Title: Serum metabolites in mice after four weeks of 5% carbon tetrachloride

Mice received 5% carbon tetrachloride (CCl4) in olive oil, 10 mL/kg intraperitoneally, three times a week for four weeks. Controls were given olive oil alone, and serum was collected 24 hours after the final injection. Liver cytochrome P450 activates CCl4 to a free radical that injures hepatocytes, and repeated dosing models chronic hepatitis and fibrosis.

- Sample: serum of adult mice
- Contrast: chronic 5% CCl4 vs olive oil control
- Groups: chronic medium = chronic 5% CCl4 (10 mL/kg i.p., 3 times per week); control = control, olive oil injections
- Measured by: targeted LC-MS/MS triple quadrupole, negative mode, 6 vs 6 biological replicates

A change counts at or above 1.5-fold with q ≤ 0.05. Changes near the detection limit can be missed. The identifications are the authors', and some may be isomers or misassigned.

Of 23 compounds compared, 4 were higher and 3 lower in “chronic medium” than in “control”.

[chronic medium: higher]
Deoxycholic acid: 4.4-fold, 5/6 agree; p-Coumaric acid: 3.5-fold, 5/6 agree; 2-Oxoglutaric acid: 2.5-fold, 6/6 agree; Fructose: 1.5-fold, 6/6 agree.

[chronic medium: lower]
Docosahexaenoic acid: 2.1-fold, 6/6 agree; 3-Hydroxyphenylpropionic acid: 1.7-fold, 6/6 agree; Indoxyl sulfate: 1.7-fold, 6/6 agree.

Deoxycholic acid, a secondary bile acid produced by gut bacteria, is higher. Indoxyl sulfate and 3-hydroxyphenylpropionic acid, both made from dietary aromatic compounds by the gut microbiota, are lower, which fits altered microbial metabolism in chronic liver injury.